sacm1lb – Phosphatidylinositol-3-phosphatase SAC1-B in Danio rerio [A1L244]

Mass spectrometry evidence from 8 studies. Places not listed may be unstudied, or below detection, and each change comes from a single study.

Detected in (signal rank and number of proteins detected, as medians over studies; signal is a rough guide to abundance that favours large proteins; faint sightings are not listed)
• gastrointestinal tract  no. 640 of 1700 (1 study)
• larva  no. 2300 of 6000 (1 study)
• ventricle  no. 2100 of 5000 (1 study)
• atrium  no. 2200 of 5300 (1 study)
• embryo  no. 2900 of 7700 (1 study)
• PAC2 cells  no. 2800 of 6400 (1 study)
• larval trunk  no. 2800 of 5700 (1 study)
• liver  no. 3200 of 5200 (1 study)
• sperm  no. 3100 of 4700 (1 study)